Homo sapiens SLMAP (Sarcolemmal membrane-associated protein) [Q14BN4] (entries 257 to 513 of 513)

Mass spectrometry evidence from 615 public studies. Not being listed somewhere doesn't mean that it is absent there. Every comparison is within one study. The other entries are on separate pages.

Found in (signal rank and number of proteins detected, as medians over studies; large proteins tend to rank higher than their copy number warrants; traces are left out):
- T24 cells [rank 3300 of 6100 (2 studies, 500 to 6100)]
- 143B cells [rank 2900 of 4500 (1 study)]
- midbrain organoids [rank 3400 of 6300 (1 study)]
- glioblastoma cells [rank 4000 of 8700 (2 studies, 3800 to 4200)]
- MCF-7 cells [rank 3600 of 7100 (12 studies, middle half 2100 to 4300)]
- A549-hACE2 cells (Homo sapiens with Severe acute respiratory syndrome coronavirus 2) [rank 3500 of 6700 (1 study)]
- SKM-1 cells [rank 3300 of 6000 (1 study)]
- thyroid gland [rank 2700 of 4000 (1 study)]
- iPSC-derived cardiac cells [rank 3600 of 6800 (1 study)]
- pericytes (Homo sapiens with Severe acute respiratory syndrome coronavirus 2) [rank 3500 of 6500 (1 study)]
- Huh7 cells (Homo sapiens with MERS coronavirus) [rank 3600 of 6900 (1 study)]
- KMS-34 cells [rank 2900 of 4700 (1 study)]
- A549-hACE2 cells [rank 3500 of 6700 (1 study)]
- MD55A3 cells [rank 3800 of 7700 (1 study)]
- dermal microvascular endothelial cells [rank 3500 of 6700 (2 studies, 3200 to 3800)]
- colorectal adenoma [rank 3100 of 5200 (2 studies, 2700 to 3600)]
- SW480 cells [rank 3600 of 6900 (7 studies, 2700 to 4300)]
- entorhinal cortex [rank 3000 of 4800 (1 study)]
- MV4-11 cells [rank 3700 of 7400 (3 studies, 3400 to 5800)]
- pancreatic stroma [rank 3200 of 5300 (1 study)]
- dentate gyrus [rank 3000 of 4900 (1 study)]
- white matter [rank 3600 of 6900 (1 study)]
- OKF6/TERT1 cells [rank 2800 of 4100 (1 study)]
- OV81.2 cells [rank 3700 of 7200 (1 study)]
- skin organoid epidermis [rank 3700 of 7100 (1 study)]
- hepatic stellate cells [rank 3500 of 6400 (1 study)]
- pericytes [rank 3500 of 6500 (1 study)]
- NB1 cells [rank 4000 of 8300 (2 studies, 2800 to 5200)]
- metastatic pancreatic ductal adenocarcinoma tumor [rank 3600 of 7000 (1 study)]
- HPNE cells [rank 3100 of 4900 (1 study)]
- pericytes (Homo sapiens with Human immunodeficiency virus 1 with Severe acute respiratory syndrome coronavirus 2) [rank 3500 of 6500 (1 study)]
- HCT116 cells [rank 3600 of 6700 (15 studies, middle half 2800 to 4100)]
- KYSE-270 cells [rank 4000 of 8300 (1 study)]
- CD34+ hematopoietic stem/progenitor cells [rank 3700 of 7000 (1 study)]
- JeKo-1 cells [rank 3300 of 5500 (1 study)]
- THP-1 macrophages [rank 3500 of 6300 (2 studies, 3300 to 3700)]
- HFFF-TERT fibroblasts (Homo sapiens with Vaccinia virus) [rank 3700 of 6900 (2 studies)]
- MIA PaCa-2 cells [rank 3600 of 6500 (6 studies, 2500 to 4900)]
- KM12 cells [rank 3300 of 5500 (2 studies, 2800 to 3800)]
- HFFF-TERT fibroblasts [rank 3700 of 6900 (2 studies, 3500 to 3900)]
- SK-N-BE(2) cells [rank 3900 of 7600 (1 study)]
- Mast97 cells [rank 4200 of 8700 (1 study)]
- VCaP cells [rank 3800 of 7100 (1 study)]
- MM6 cells [rank 3400 of 5900 (1 study)]
- iPSC-derived microglia [rank 3600 of 6500 (1 study)]
- Jurkat cells [rank 3900 of 7600 (6 studies, 2400 to 5200)]
- EOL-1 cells [rank 3400 of 5900 (1 study)]
- T2 cells [rank 3100 of 4700 (1 study)]
- temporal cortex [rank 3200 of 4800 (2 studies, 2700 to 3600)]
- ML-2 cells [rank 3500 of 5800 (1 study)]
- WM239A cells [rank 3900 of 7200 (1 study)]
- neural stem cells [rank 4200 of 8400 (2 studies, 3700 to 4700)]
- PL-21 cells [rank 3500 of 5700 (1 study)]
- mesangial cells [rank 3800 of 6800 (1 study)]
- dermal fibroblasts [rank 3600 of 6200 (4 studies, 1600 to 5900)]
- MM.1S cells [rank 3500 of 5900 (5 studies, 1900 to 4700)]
- iPSC-derived astrocytes [rank 3800 of 6800 (4 studies, 2700 to 4800)]
- H441 cells [rank 4100 of 7700 (2 studies, 4000 to 4100)]
- MOLT-4 cells [rank 3400 of 5600 (2 studies, 3100 to 3800)]
- T47D cells [rank 3800 of 6900 (1 study)]
- PC-3 cells [rank 3900 of 7200 (6 studies, 3400 to 5200)]
- NCI-H292 cells [rank 3600 of 6000 (1 study)]
- OCI-AML3 cells [rank 3400 of 5200 (2 studies, 3000 to 3700)]
- SW1463 cells [rank 4300 of 8600 (1 study)]
- skin tumor [rank 3800 of 6500 (1 study)]
- LPS141 cells [rank 3800 of 6600 (1 study)]
- Kasumi-1 cells [rank 3600 of 5900 (1 study)]
- iPSC-derived myoblasts [rank 3600 of 5700 (1 study)]
- LM3 cells [rank 3500 of 5300 (1 study)]
- UT-7 cells [rank 3700 of 5900 (1 study)]
- HEL92.1.7 cells [rank 3700 of 5800 (1 study)]
- brain [rank 3600 of 5500 (2 studies, 2800 to 4400)]
- induced neurons [rank 4200 of 7600 (3 studies, 1100 to 4400)]
- 293T cells [rank 4200 of 7600 (1 study)]
- SET-2 cells [rank 3800 of 5900 (1 study)]
- liver metastasis [rank 4100 of 7000 (1 study)]
- U2OS cells [rank 4200 of 7400 (7 studies, 1600 to 6000)]
- colon organoids [rank 4200 of 7500 (1 study)]
- U-87 MG cells [rank 4400 of 7900 (2 studies, 3400 to 5300)]
- prostate cancer cells [rank 4500 of 8400 (2 studies)]
- GAMG cells [rank 4100 of 7000 (2 studies, 3900 to 4300)]
- PLB-985 cells [rank 3800 of 5900 (1 study)]
- 293T cells (Homo sapiens with Severe acute respiratory syndrome coronavirus 2) [rank 4300 of 7600 (1 study)]
- HepG2 cells [rank 4300 of 7700 (11 studies, middle half 3500 to 4800)]
- ME-1 cells [rank 3800 of 5800 (1 study)]
- OCI-AML2 cells [rank 3900 of 6100 (1 study)]
- A375R cells [rank 3700 of 5600 (1 study)]
- KM12SM cells [rank 4100 of 6700 (1 study)]
- SW620 cells [rank 4100 of 6800 (3 studies, 2600 to 4400)]
- DKFZ-BT66 cells [rank 3800 of 5700 (1 study)]
- iPSC-derived neurons [rank 4400 of 7600 (2 studies, 4300 to 4500)]
- MFM223 and MDA-MB-231 cells [rank 4200 of 6900 (1 study)]
- melanoma [rank 4300 of 7400 (2 studies, 3500 to 5200)]
- exocrine pancreas [rank 3900 of 5800 (2 studies, 3100 to 4600)]
- colon goblet cells [rank 4200 of 6800 (1 study)]
- telencephalic organoids [rank 3900 of 5900 (1 study)]
- MEL202 R625G-DEG cells [rank 4500 of 7900 (1 study)]
- cerebral organoids [rank 4300 of 7200 (4 studies, 1600 to 5000)]
- KG-1a cells [rank 3900 of 6000 (1 study)]
- RD cells [rank 4500 of 7700 (2 studies, 2700 to 6300)]
- cultured adipocytes [rank 4000 of 6000 (1 study)]
- HT-29 cells [rank 4700 of 8300 (4 studies, 700 to 4800)]
- synovial fibroblasts [rank 4000 of 6000 (1 study)]
- induced pluripotent stem cells [rank 4500 of 7800 (11 studies, middle half 3800 to 4800)]
- DAOY cells [rank 4300 of 7000 (1 study)]
- SIG-M5 cells [rank 4000 of 5800 (1 study)]
- SD-1 cells [rank 3900 of 5700 (1 study)]
- A431 cells [rank 4700 of 7900 (3 studies, 2900 to 5200)]
- A549 cells [rank 4600 of 7500 (11 studies, middle half 3400 to 4800)]
- Huh7 cells (Homo sapiens with Severe acute respiratory syndrome coronavirus 2) [rank 4600 of 7600 (1 study)]
- KM12C cells [rank 4300 of 6800 (1 study)]
- pancreas [rank 4200 of 6300 (2 studies, 4100 to 4200)]
- AML cells [rank 4100 of 6000 (3 studies, 3100 to 4300)]
- articular chondrocytes [rank 4500 of 7200 (1 study)]
- PANC-1 cells [rank 4700 of 7800 (3 studies, 2800 to 5700)]
- LNCaP cells [rank 4300 of 6400 (4 studies, 3500 to 5900)]
- LS174T cells [rank 4100 of 6000 (1 study)]
- CD8+ CAR-T cells [rank 4300 of 6400 (1 study)]
- MEG-01 cells [rank 4600 of 7300 (2 studies, 4400 to 4800)]
- MOLM-13 cells [rank 4700 of 7600 (2 studies, 4000 to 5400)]
- SK-MEL-147 cells [rank 4900 of 8000 (1 study)]
- SEM cells [rank 4900 of 8100 (1 study)]
- OECM-1 cells [rank 4500 of 6700 (1 study)]
- HMy2.C1R cells [rank 4800 of 7700 (1 study)]
- jejunal mucosa [rank 4400 of 6400 (1 study)]
- NCI-H2030 cells [rank 4300 of 6200 (1 study)]
- A2780 cells [rank 4800 of 7600 (2 studies, 4400 to 5200)]
- leukemic stem/progenitor cells [rank 4900 of 7800 (1 study)]
- cholangiocytes [rank 4800 of 7500 (1 study)]
- iPSC-derived endothelial cells [rank 4600 of 6700 (1 study)]
- HEK293 Flp-In cells [rank 5200 of 8400 (1 study)]
- iPSC-derived dopaminergic neurons [rank 5300 of 8800 (1 study)]
- umbilical vein endothelial cells [rank 4600 of 6700 (1 study)]
- ovarian tumor [rank 5200 of 8100 (2 studies, 5100 to 5200)]
- mobilized peripheral blood CD34+ cells [rank 5200 of 8300 (1 study)]
- NCI-H1975 cells [rank 5200 of 7900 (1 study)]
- trophectoderm-like cells [rank 5400 of 8600 (1 study)]
- medulloblastoma [rank 5100 of 7700 (2 studies, 4900 to 5400)]
- medulloblastoma tumor [rank 5500 of 8300 (1 study)]
- LP-1 cells [rank 5500 of 8100 (1 study)]
- SK-MEL-2 cells [rank 5500 of 8000 (1 study)]
- NCI-H660 cells [rank 6000 of 9500 (1 study)]
- OPM-2 cells [rank 5600 of 8100 (1 study)]
- Merkel cell carcinoma xenograft tumor (Homo sapiens with Mus musculus) [rank 6400 of 11000 (1 study)]

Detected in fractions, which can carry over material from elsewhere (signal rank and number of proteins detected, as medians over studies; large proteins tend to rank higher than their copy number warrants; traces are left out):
- HEK293T cells, REEP5-positive ER membrane vesicles [rank 96 of 3700 (1 study)]
- appendix, lysosome-enriched fraction [rank 76 of 2100 (1 study)]
- HEK293T cells, SEC61b-positive ER membrane vesicles [rank 110 of 1700 (1 study)]
- HEK293T cells, microsomes [rank 590 of 6400 (1 study)]
- blood plasma, extracellular vesicles [rank 440 of 2700 (2 studies, 440 to 450)]
- PC-3 cells, membranes [rank 630 of 4600 (1 study)]
- hippocampus, RIPA buffer extract [rank 620 of 4200 (1 study)]
- lung adenocarcinoma cell lines, membranes [rank 550 of 2200 (1 study)]
- retina, RIPA buffer extract [rank 790 of 4600 (1 study)]
- cerebral cortex, microvessels [rank 1000 of 6100 (1 study)]
- retinal pigment epithelium, mitochondria-enriched fraction [rank 960 of 4100 (1 study)]
- HCT116 cells, mitochondria [rank 780 of 2700 (1 study)]
- fibroblasts, organelles [rank 1700 of 6700 (1 study)]
- fibroblasts, organelles (Homo sapiens with Murine respirovirus) [rank 1700 of 6700 (1 study)]
- K562 cells, NP-40-soluble fraction [rank 1500 of 5400 (1 study)]
- foreskin fibroblasts, cytoplasm [rank 1700 of 5900 (1 study)]

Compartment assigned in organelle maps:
- endoplasmic reticulum [MRC-5 cells, fibroblasts, liver, HEK293 cells, SGBS adipocytes, THP-1 cells, CFBE41o- cells]

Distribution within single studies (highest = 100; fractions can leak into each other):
- HCC1419 cells 100, BT-20 cells 83, HCC1143 cells 81, SUM149PT cells 75, down to MDA-MB-157 cells 52
- HL-60 cells 100, Mono-Mac-6 cells 98, NB4 cells 96, SKM-1 cells 90, down to KG-1 cells 38
- HAL-01 cells 100, Kasumi-2 cells 79, Jurkat cells 72, Kasumi-9 cells 65, down to REH cells 30
- SU.86.86 cells 100, TT cells 49, KYSE-270 cells 31, COR-L24 cells 7
- HPAC cells 100, AsPC-1 cells 83, Panc 10.05 cells 72, SW1990 cells 51, down to MIA PaCa-2 cells 22
- fractions of HEK293T cells: REEP5-positive ER membrane vesicles 100, microsomes 14, whole 5
- fractions of HEK293T cells: SEC61b-positive ER membrane vesicles 100, microsomes 25, whole 9

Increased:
- 6 Gy irradiation (48 h) vs untreated, in PBRM1 knockout cells [human 1BR3-hTERT immortalized fibroblasts]: 1.3x (n=2)
- 22Rv1 prostate cancer cells vs benign RWPE-1 cells, both in MEM [human 22Rv1 prostate cancer cells vs human RWPE-1 benign prostate epithelial cells]: 1.9x (n=3)
- osteogenic induction for 14 days vs growth medium (day 0), mock control cells [human ASC/TERT1 adipose-derived mesenchymal stem cells carrying an empty vector]: 1.9x (n=3)
- Torin plus ATR inhibitor vs Torin alone [cultured human cells (FamC set)]: 1.3x (n=4)
- FBL knockdown vs scrambled control, 96 h [cultured human cells]: 1.3x (n=3)
- doxycycline-induced EWSR1-ERG knockdown vs untreated [human EW-3 Ewing sarcoma cells with doxycycline-inducible EWSR1-ERG shRNA]: 1.8x (n=3)
- HCMV infection (72 h) vs mock, in wild-type cells [human HFF-1 foreskin fibroblasts]: 1.7x (n=4)
- HCMV infection (72 h) vs mock, in ZAP knockout cells [human HFF-1 foreskin fibroblasts]: 1.5x (n=4)
- Torin2 (24 h) vs DMSO [human HMC3 microglial cells]: 1.7x (n=3)
- Ngn2-induced neurons (18 days) vs hiPSCs [human hiPSC-derived Ngn2-induced neurons vs human hiPSCs]: 1.8x (n=2)
- pro-fibrotic conditions (no bFGF, higher seeding density) vs control (bFGF) [decellularized extracellular matrix deposited by iPSC-derived cardiac fibroblasts]: 2.9x (n=3)
- day 60 vs day 5 of maturation, wild type [human iPSC-derived cardiomyocytes]: 86x (n=3)
- day 60 vs day 5 of maturation, cTnC D65A mutant [human iPSC-derived cardiomyocytes]: 26x (n=3)
- day 17 of differentiation vs day 0 [human induced pluripotent stem cells differentiated into keratinocytes in culture]: 1.8x (n=5)
- day 4 of differentiation vs day 0 iPSCs [human Ff-I01 iPSCs differentiated into hepatocyte-like cells in 2D culture]: 1.8x (n=2)
- day 7 of differentiation vs day 0 iPSCs [human Ff-I01 iPSCs differentiated into hepatocyte-like cells in 2D culture]: 1.9x (n=3)
- day 9 of differentiation vs day 0 iPSCs [human Ff-I01 iPSCs differentiated into hepatocyte-like cells in 2D culture]: 2x (n=3)
- day 11 of differentiation vs day 0 iPSCs [human Ff-I01 iPSCs differentiated into hepatocyte-like cells in 2D culture]: 2x (n=3); this study has 3 more such comparisons
- hepatocellular carcinoma tumor vs adjacent non-tumor tissue [liver tissue from patients with hepatocellular carcinoma]: 1.8x (n=124)
- day 15 of differentiation vs day 0, wild type [human LUHMES cells differentiated towards neurons in culture]: 1.8x (n=3)
- E14 (1 µM, 18 h) vs DMSO [human MM.1S multiple myeloma cells]: 1.8x (n=4)
- day 59 duct-like organoids vs day 13 pancreatic progenitors [pancreatic cells differentiated in vitro from human embryonic stem cell line HUES8]: 1.4x (n=3)
- 500 nM brequinar (7 days) vs DMSO [human PaTu-8902 pancreatic cancer cells]: 1.3x (n=3)
- day 18 vs day 0 of neuronal induction, 2D culture [human ReNcell neural stem cells differentiated into neurons]: 1.7x (n=2)
- differentiated vs undifferentiated, wild type [human SH-SY5Y neuroblastoma cells]: 2.2x (n=3)
- leiomyosarcoma vs undifferentiated pleomorphic sarcoma [formalin-fixed paraffin-embedded soft tissue sarcoma tumours from patients]: 2.6x (n=10)
- 4 days vs 0 min of differentiation [human pluripotent stem cells differentiating into cerebral organoids]: 1.3x (n=4)
- 8 days vs 0 min of differentiation [human pluripotent stem cells differentiating into cerebral organoids]: 1.3x (n=4)
- aging vs control [human WI-38 fibroblast cells]: 1.7x

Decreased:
- PeS-9 (4 µM, 48 h) vs DMSO vehicle [human 22Rv1 prostate cancer cells]: 1.9x (n=3)
- BRAF inhibitor-resistant vs sensitive A375 cells [human A375 melanoma cells]: 4.5x (n=3)
- CR-1-31-B (10 nM, 36 h) vs DMSO [human A375 melanoma cells]: 1.6x (n=4)
- CR-1-31-B (10 nM, 36 h) vs DMSO [BRAF-inhibitor-resistant human A375R melanoma cells selected with PLX4032]: 1.7x (n=4)
- triple-negative breast tumor vs matched adjacent non-tumor tissue [surgically resected breast tissue from patients with triple-negative breast cancer]: 1.8x (n=9)
- primary colorectal cancer tumour vs normal colon tissue [formalin-fixed paraffin-embedded tissue from colorectal cancer patients]: 4.2x (n=16)
- colorectal cancer tumor vs adjacent normal tissue [colon tissue from colorectal cancer patients]: 2.5x (n=45)
- colorectal adenocarcinoma vs matched benign colonic mucosa [colorectal adenocarcinoma tissue of colorectal cancer patients vs colonic mucosa of colorectal cancer patients]: 2.9x (n=15)
- orthochromatic stage vs polychromatophilic stage [FACS-sorted erythroid cells from in vitro differentiation of human CD34+ hematopoietic stem and progenitor cells]: 2x (n=4)
- neoplastic parenchyma vs histologically healthy acinar parenchyma [microdissected parenchymal regions of pancreas from pancreatic ductal adenocarcinoma patients]: 2.5x (n=9)
- cysteine-free medium vs complete medium (24 h) [human HEK293T cells]: 1.9x (n=4)
- aneurysm tissue without thrombus vs control aorta [infrarenal abdominal aorta tissue from human adults]: 2.1x (n=5)

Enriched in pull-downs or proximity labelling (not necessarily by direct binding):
- TXNDC15-GFP pull-down vs control IP [GFP pull-downs from human cultured epithelial cells]: 6.9x (n=2)
- MAP4K4-BioID2 (C-terminal fusion) pull-down vs BioID2 alone [streptavidin pull-downs of biotinylated proteins from human HEK-293T cells expressing BioID2]: 7.6x (n=3)
- FAM134B BiCAP pull-down vs control vector pull-down [anti-GFP BiCAP pull-downs from human HEK293T cells co-expressing V1 and V2 constructs]: 2.4x (n=3)
- FAM134B BiCAP pull-down vs control vector pull-down, both with Torin 1 [anti-GFP BiCAP pull-downs from human HEK293T cells co-expressing V1 and V2 constructs]: quantified only in FAM134B Torin (n=3)
- ER-tag anti-HA IP vs control-tag IP [human HEK293T cells expressing EMC3-mScarlet epitope-tag constructs]: 260x (n=3)
- CDK5RAP2 pull-down vs no-antibody control, DMSO-treated [centrosome-bait immunoprecipitates from iPSC-derived human neural stem cells (day 15)]: quantified only in CDK5RAP2 DMSO (n=4)
- CDK5RAP2 pull-down vs no-antibody control, both nocodazole-treated [centrosome-bait immunoprecipitates from iPSC-derived human neural stem cells (day 15)]: quantified only in CDK5RAP2 nocodazole (n=4)
- CDK5RAP2 pull-down vs no-antibody control [centrosome-bait immunoprecipitates from iPSC-derived human neurons (day 40)]: quantified only in CDK5RAP2 (n=4)
- FLAG-GFP PPP2R1A pull-down vs FLAG-GFP alone [FLAG-GFP tandem affinity purifications from human MCF10A cells]: quantified only in MCF10A PPP2R1A (n=3)
- FLAG-GFP PPP2R1A pull-down vs FLAG-GFP alone [FLAG-GFP tandem affinity purifications from human MDA-MB-231 cells]: quantified only in MDA PPP2R1A (n=3)
- anti-TBC1D4 pull-down (basal) vs control IgG [anti-TBC1D4 immunoprecipitates from human skeletal muscle]: quantified only in Basal (n=4)
- anti-TBC1D4 pull-down (insulin-stimulated) vs control IgG [anti-TBC1D4 immunoprecipitates from human skeletal muscle]: quantified only in Insulin (n=4)
- APEX2-ULK1-K46I vs APEX2 alone, both tethered to mitochondria [APEX2 proximity-labelling streptavidin pull-downs from human U2OS Flp-In T-REx cells expressing mitochondria-anchored FRB-FIS1]: 3.3x (n=3)

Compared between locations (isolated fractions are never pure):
- membrane/organelle fraction vs cytosol, resting cells [Homo sapiens CD4+ T cells]: 3.7x higher (n=3)
- cultured fibroblasts vs cultured keratinocytes [Homo sapiens]: 4.9x lower (n=5)
- nuclear vs cytoplasmic fraction, mock-infected [Homo sapiens foreskin fibroblasts]: 6.3x lower (n=3)
- tumor cell regions vs cancer-associated fibroblast regions [Homo sapiens]: 5.6x lower (n=3)
- microsomes vs cell lysate [human HEK293T cells expressing cleavable epitope-tagged REEP5]: 2.7x higher (n=3)
- microsomes vs cell lysate [human HEK293T cells expressing cleavable epitope-tagged SEC61b]: 2.6x higher (n=3)
- hepatic stellate cells vs hepatocytes [Homo sapiens]: quantified only in Stellate cells (n=3)
- HT-29 cells vs iPSCs [Homo sapiens]: 1.3x higher (n=3)
- blood vessels vs alveoli [laser-microdissected formalin-fixed paraffin-embedded lung sections from people with idiopathic pulmonary fibrosis]: 1.9x higher (n=3)
- tumor cell compartment vs stroma compartment, primary tumor [Homo sapiens]: quantified only in Primary stroma (n=12)

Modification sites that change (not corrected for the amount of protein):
- S148 phosphorylation (Q14BN4): 30 min anti-IgM stimulation vs unstimulated, both with DMSO solvent [human BL-2 Burkitt lymphoma cells]: 1.9x higher (n=2)
- S148 phosphorylation (Q14BN4): 10% serum (10 min) vs untreated [human BT-474 cells]: 3.8x higher (n=4)
- S148 phosphorylation (Q14BN4): 10% serum (10 min) vs untreated [human cardiac myocytes (HCM) in culture]: 7.2x higher (n=4)
- S148 phosphorylation (Q14BN4): 10% serum (10 min) vs untreated [human DLD-1 cells]: 11x higher (n=4)
- S148 phosphorylation (Q14BN4): 10% serum (10 min) vs untreated [human HaCaT cells]: 16x higher (n=4)
- S148 phosphorylation (Q14BN4): 10% serum (10 min) vs untreated [human HepG2 cells]: 2.7x higher (n=4)
- S148 phosphorylation (Q14BN4): 10% serum (10 min) vs untreated [human MIA PaCa-2 cells]: 2.1x higher (n=4)
- S148 phosphorylation (Q14BN4): 10% serum (10 min) vs untreated [human ML-1 cells]: 3.6x higher (n=4)
- S148 phosphorylation (Q14BN4): okadaic acid vs untreated [human retinal pigment epithelial cells]: 1.8x higher (n=3)
- S148 phosphorylation (Q14BN4): SCF (8 min) vs untreated [human skin-derived mast cells cultured from skin]: 6.8x higher (n=3)
- S148 phosphorylation (Q14BN4): SCF (30 min) vs untreated [human skin-derived mast cells cultured from skin]: 10x higher (n=3)
- S148 phosphorylation (Q14BN4): SCF (8 min) vs untreated [human skin-derived mast cells cultured from foreskin tissue]: 6.8x higher (n=3)
- S148 phosphorylation (Q14BN4): SCF (30 min) vs untreated [human skin-derived mast cells cultured from foreskin tissue]: 10x higher (n=3)
- S148 phosphorylation (Q14BN4): LB-100 (4 µM, 12 h) vs untreated [human SW-480 colorectal adenocarcinoma cells]: 10x higher (n=4)
- S148 phosphorylation (Q14BN4): trametinib (1 µM, 2 h) vs DMSO [human WM239a melanoma cells stably expressing BRAF V600E]: 12x lower (n=4)
- S148 phosphorylation (Q14BN4): 100 nM trametinib (2 h) vs DMSO [human WM239a melanoma cells stably transfected with empty vector]: 7.1x lower (n=4)
- S452 phosphorylation (Q14BN4): CRP-XL (10 µg/ml, 5 min) vs resting [washed blood platelets from healthy adult volunteers]: 1.9x higher (n=5)
- S452 phosphorylation (Q14BN4): MRTX1257 (24 h) vs DMSO [human NCI-H358 lung cancer cells]: 1.6x lower (n=4)
- S452 phosphorylation (Q14BN4): cisplatin for 24 h vs untreated, V5-CT45 cells [human OVCAR5 ovarian cancer cells]: 5.2x lower (n=4)
- S452 phosphorylation (Q14BN4): vvDD-IL2 vaccinia virus infection vs mock [human PANC-1 pancreatic carcinoma cells]: 2.6x higher (n=4)
- S452 phosphorylation (Q14BN4): copanlisib plus subasumstat (24 h) vs vehicle control (24 h) [human pancreatic ductal adenocarcinoma cells]: 1.8x lower (n=3)
- S452 phosphorylation (Q14BN4): okadaic acid vs untreated [human retinal pigment epithelial cells]: 1.9x lower (n=3)
- S452 phosphorylation (Q14BN4): MRTX1257 (24 h) vs DMSO [human SW837 colorectal cancer cells]: 1.4x lower (n=4)
- T450 phosphorylation (Q14BN4): vvDD-IL2 vaccinia virus infection vs mock [human PANC-1 pancreatic carcinoma cells]: 1.7x higher (n=4)
- T450 phosphorylation (Q14BN4): copanlisib plus subasumstat (24 h) vs vehicle control (24 h) [human pancreatic ductal adenocarcinoma cells]: 1.6x lower (n=3)